== PF3D7_1210700 Uncharacterized protein, Plasmodium falciparum ==

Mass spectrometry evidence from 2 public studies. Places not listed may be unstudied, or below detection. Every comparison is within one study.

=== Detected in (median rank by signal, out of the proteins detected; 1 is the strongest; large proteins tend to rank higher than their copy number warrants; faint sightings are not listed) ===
gametocytes — #2600 of 4300 (1 study)
cultured cells — #2700 of 4200 (1 study)
asexual blood stage (Plasmodium falciparum with Homo sapiens) — #3300 of 5900 (1 study)